Danio rerio bcam – Basal cell adhesion molecule (Lutheran blood group)

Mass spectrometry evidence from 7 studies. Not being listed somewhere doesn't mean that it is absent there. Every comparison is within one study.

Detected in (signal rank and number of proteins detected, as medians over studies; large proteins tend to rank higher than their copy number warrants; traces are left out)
- larval trunk  #890 of 5700 (1 study)
- embryo  #990 of 4100 (2 studies, 310 to 1700)
- atrium  #1900 of 5300 (1 study)
- ventricle  #1900 of 5000 (1 study)
- sperm  #2100 of 4700 (1 study)
- larva  #2400 of 6000 (1 study)

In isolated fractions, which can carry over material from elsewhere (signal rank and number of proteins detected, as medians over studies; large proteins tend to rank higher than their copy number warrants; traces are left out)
- skeletal muscle, mitochondria  #240 of 1100 (1 study)